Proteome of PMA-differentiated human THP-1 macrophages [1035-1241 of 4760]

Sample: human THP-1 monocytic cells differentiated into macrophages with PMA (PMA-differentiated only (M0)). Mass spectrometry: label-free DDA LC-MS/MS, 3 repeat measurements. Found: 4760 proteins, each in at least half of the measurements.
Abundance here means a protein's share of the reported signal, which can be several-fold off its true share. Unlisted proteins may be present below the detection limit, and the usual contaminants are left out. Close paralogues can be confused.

| rank | symbol | accession | share (ppm) |
| --- | --- | --- | --- |
| 1035 | PRPS2 | P11908 | 110 |
| 1036 | FKBP5 | Q13451 | 110 |
| 1037 | TCEA1 | P23193 | 110 |
| 1038 | UQCRB | P14927 | 110 |
| 1039 | CAB39 | Q9Y376 | 110 |
| 1040 | SNX6 | Q9UNH7 | 110 |
| 1041 | MAGOH | P61326 | 110 |
| 1042 | TTLL12 | Q14166 | 110 |
| 1043 | PLOD3 | O60568 | 110 |
| 1044 | MANF | P55145 | 110 |
| 1045 | HAT1 | O14929 | 110 |
| 1046 | MYDGF | Q969H8 | 110 |
| 1047 | POR | P16435 | 110 |
| 1048 | GET3 | O43681 | 110 |
| 1049 | AIFM1 | O95831 | 110 |
| 1050 | RBM25 | P49756 | 110 |
| 1051 | MMP9 | P14780 | 110 |
| 1052 | RAB10 | P61026 | 110 |
| 1053 | MX2 | P20592 | 110 |
| 1054 | IVD | P26440 | 110 |
| 1055 | MYO1G | B0I1T2 | 110 |
| 1056 | CLTB | P09497 | 110 |
| 1057 | RPL36AL | Q969Q0 | 110 |
| 1058 | FKBP4 | Q02790 | 110 |
| 1059 | UBQLN1 | Q9UMX0 | 110 |
| 1060 | OAS2 | P29728 | 110 |
| 1061 | GALK1 | P51570 | 110 |
| 1062 | LMAN1 | P49257 | 110 |
| 1063 | TMOD3 | Q9NYL9 | 110 |
| 1064 | SEPTIN9 | Q9UHD8 | 110 |
| 1065 | PML | P29590 | 110 |
| 1066 | SLIRP | Q9GZT3 | 110 |
| 1067 | COPE | O14579 | 110 |
| 1068 | GSS | P48637 | 110 |
| 1069 | MAP1S | Q66K74 | 110 |
| 1070 | PLIN2 | Q99541 | 110 |
| 1071 | CDC5L | Q99459 | 110 |
| 1072 | ATP1B3 | P54709 | 110 |
| 1073 | CTSL | P07711 | 110 |
| 1074 | CRABP1 | P29762 | 110 |
| 1075 | ITGAL | P20701 | 110 |
| 1076 | CAPZA2 | P47755 | 110 |
| 1077 | NCKAP1L | P55160 | 110 |
| 1078 | PTPN7 | P35236 | 110 |
| 1079 | NUDT5 | Q9UKK9 | 110 |
| 1080 | OCIAD1 | Q9NX40 | 110 |
| 1081 | NUP93 | Q8N1F7 | 110 |
| 1082 | NAXE | Q8NCW5 | 110 |
| 1083 | DTYMK | P23919 | 110 |
| 1084 | PPIE | Q9UNP9 | 110 |
| 1085 | ADSL | P30566 | 110 |
| 1086 | PDXK | O00764 | 110 |
| 1087 | CRKL | P46109 | 110 |
| 1088 | CUL4B | Q13620 | 110 |
| 1089 | RTRAF | Q9Y224 | 110 |
| 1090 | SRM | P19623 | 110 |
| 1091 | EPHX1 | P07099 | 110 |
| 1092 | ACTR1A | P61163 | 110 |
| 1093 | PCNP | Q8WW12 | 110 |
| 1094 | UCHL5 | Q9Y5K5 | 110 |
| 1095 | MBNL1 | Q9NR56 | 100 |
| 1096 | GMIP | Q9P107 | 100 |
| 1097 | BZW2 | Q9Y6E2 | 100 |
| 1098 | HMGB3 | O15347 | 100 |
| 1099 | MAP2K2 | P36507 | 100 |
| 1100 | PLCG2 | P16885 | 100 |
| 1101 | CSK | P41240 | 100 |
| 1102 | GNAI3 | P08754 | 100 |
| 1103 | PSMD7 | P51665 | 100 |
| 1104 | PLAA | Q9Y263 | 100 |
| 1105 | EIF1 | P41567 | 100 |
| 1106 | RAB21 | Q9UL25 | 100 |
| 1107 | SEC24C | P53992 | 100 |
| 1108 | CNOT1 | A5YKK6 | 100 |
| 1109 | TRIM21 | P19474 | 100 |
| 1110 | KRR1 | Q13601 | 100 |
| 1111 | DNAJA1 | P31689 | 100 |
| 1112 | SRP54 | P61011 | 100 |
| 1113 | PSME3 | P61289 | 100 |
| 1114 | OGDH | Q02218 | 100 |
| 1115 | QPRT | Q15274 | 100 |
| 1116 | ECHDC1 | Q9NTX5 | 100 |
| 1117 | EHD4 | Q9H223 | 100 |
| 1118 | DNAJA2 | O60884 | 100 |
| 1119 | RNASEH2A | O75792 | 100 |
| 1120 | TDRD7 | Q8NHU6 | 100 |
| 1121 | MYH7B | A7E2Y1 | 100 |
| 1122 | DNPH1 | O43598 | 100 |
| 1123 | NRDC | O43847 | 100 |
| 1124 | BROX | Q5VW32 | 100 |
| 1125 | GOT2 | P00505 | 100 |
| 1126 | SNX5 | Q9Y5X3 | 100 |
| 1127 | SUCLG2 | Q96I99 | 100 |
| 1128 | CTSZ | Q9UBR2 | 100 |
| 1129 | CDK1 | P06493 | 100 |
| 1130 | HK1 | P19367 | 100 |
| 1131 | DLAT | P10515 | 99 |
| 1132 | XIRP1 | Q702N8 | 99 |
| 1133 | CHMP5 | Q9NZZ3 | 98 |
| 1134 | ADK | P55263 | 98 |
| 1135 | EIF3F | O00303 | 98 |
| 1136 | GRN | P28799 | 98 |
| 1137 | PLPBP | O94903 | 98 |
| 1138 | GSTM3 | P21266 | 98 |
| 1139 | OPTN | Q96CV9 | 97 |
| 1140 | EIF3M | Q7L2H7 | 97 |
| 1141 | TIAL1 | Q01085 | 97 |
| 1142 | GRPEL1 | Q9HAV7 | 97 |
| 1143 | ARHGAP4 | P98171 | 97 |
| 1144 | CAD | P27708 | 97 |
| 1145 | GPD2 | P43304 | 97 |
| 1146 | IRGQ | Q8WZA9 | 96 |
| 1147 | DNAJC3 | Q13217 | 96 |
| 1148 | PFDN5 | Q99471 | 96 |
| 1149 | LAMP1 | P11279 | 96 |
| 1150 | MESD | Q14696 | 96 |
| 1151 | FAF1 | Q9UNN5 | 96 |
| 1152 | ACAD9 | Q9H845 | 96 |
| 1153 | CTSS | P25774 | 96 |
| 1154 | CKB | P12277 | 96 |
| 1155 | ATXN10 | Q9UBB4 | 96 |
| 1156 | FKBP1A | P62942 | 96 |
| 1157 | TBCE | Q15813 | 95 |
| 1158 | UBA6 | A0AVT1 | 95 |
| 1159 | AIF1 | P55008 | 95 |
| 1160 | FN1 | P02751 | 95 |
| 1161 | RO60 | P10155 | 95 |
| 1162 | GFUS | Q13630 | 95 |
| 1163 | GDF15 | Q99988 | 95 |
| 1164 | ATP6V0D1 | P61421 | 94 |
| 1165 | NFKB2 | Q00653 | 94 |
| 1166 | SUPT5H | O00267 | 94 |
| 1167 | GLS | O94925 | 93 |
| 1168 | UBE2K | P61086 | 93 |
| 1169 | ETHE1 | O95571 | 93 |
| 1170 | KPNA3 | O00505 | 93 |
| 1171 | COX6B1 | P14854 | 93 |
| 1172 | DDX19A | Q9NUU7 | 93 |
| 1173 | DYNC1LI1 | Q9Y6G9 | 93 |
| 1174 | RAB13 | P51153 | 93 |
| 1175 | SF3B6 | Q9Y3B4 | 93 |
| 1176 | ABCF1 | Q8NE71 | 93 |
| 1177 | PFDN2 | Q9UHV9 | 93 |
| 1178 | NDUFB5 | O43674 | 92 |
| 1179 | IDO1 | P14902 | 92 |
| 1180 | TBL1XR1 | Q9BZK7 | 92 |
| 1181 | KPNA4 | O00629 | 92 |
| 1182 | MSTO1 | Q9BUK6 | 92 |
| 1183 | UMPS | P11172 | 92 |
| 1184 | SEC13 | P55735 | 92 |
| 1185 | SCFD1 | Q8WVM8 | 92 |
| 1186 | TMEM43 | Q9BTV4 | 92 |
| 1187 | RHOA | P61586 | 91 |
| 1188 | RCC1 | P18754 | 91 |
| 1189 | MAT2B | Q9NZL9 | 91 |
| 1190 | ABHD16A | O95870 | 91 |
| 1191 | SNU13 | P55769 | 91 |
| 1192 | TBC1D1 | Q86TI0 | 91 |
| 1193 | UFL1 | O94874 | 91 |
| 1194 | PGP | A6NDG6 | 91 |
| 1195 | NMI | Q13287 | 90 |
| 1196 | RRP12 | Q5JTH9 | 90 |
| 1197 | DNAJC8 | O75937 | 90 |
| 1198 | EVL | Q9UI08 | 90 |
| 1199 | CD109 | Q6YHK3 | 90 |
| 1200 | SSR4 | P51571 | 90 |
| 1201 | RAD23A | P54725 | 90 |
| 1202 | PDCD5 | O14737 | 90 |
| 1203 | AFG3L2 | Q9Y4W6 | 90 |
| 1204 | TLK2 | Q86UE8 | 89 |
| 1205 | POLR1A | O95602 | 89 |
| 1206 | AHCYL1 | O43865 | 89 |
| 1207 | MYO18A | Q92614 | 89 |
| 1208 | TAOK3 | Q9H2K8 | 89 |
| 1209 | DCTN2 | Q13561 | 89 |
| 1210 | CUTA | O60888 | 89 |
| 1211 | SUCLG1 | P53597 | 89 |
| 1212 | UBE2M | P61081 | 89 |
| 1213 | MT-CO2 | P00403 | 89 |
| 1214 | NIT2 | Q9NQR4 | 89 |
| 1215 | PMPCB | O75439 | 88 |
| 1216 | GRHPR | Q9UBQ7 | 88 |
| 1217 | PAK1IP1 | Q9NWT1 | 88 |
| 1218 | MTHFD2 | P13995 | 88 |
| 1219 | HSD17B11 | Q8NBQ5 | 88 |
| 1220 | GNS | P15586 | 88 |
| 1221 | DAD1 | P61803 | 88 |
| 1222 | SUPT6H | Q7KZ85 | 88 |
| 1223 | NCLN | Q969V3 | 87 |
| 1224 | PSMB9 | P28065 | 87 |
| 1225 | PYM1 | Q9BRP8 | 87 |
| 1226 | APEH | P13798 | 87 |
| 1227 | GDI1 | P31150 | 86 |
| 1228 | ATAD3A | Q9NVI7 | 86 |
| 1229 | PTGS1 | P23219 | 86 |
| 1230 | UBA7 | P41226 | 86 |
| 1231 | TBL2 | Q9Y4P3 | 86 |
| 1232 | EBNA1BP2 | Q99848 | 86 |
| 1233 | SMARCA2 | P51531 | 86 |
| 1234 | QKI | Q96PU8 | 86 |
| 1235 | MRTO4 | Q9UKD2 | 85 |
| 1236 | LSM6 | P62312 | 85 |
| 1237 | HEBP2 | Q9Y5Z4 | 85 |
| 1238 | KCNAB2 | Q13303 | 85 |
| 1239 | IMPA1 | P29218 | 85 |
| 1240 | PABPN1 | Q86U42 | 85 |
| 1241 | CCDC47 | Q96A33 | 85 |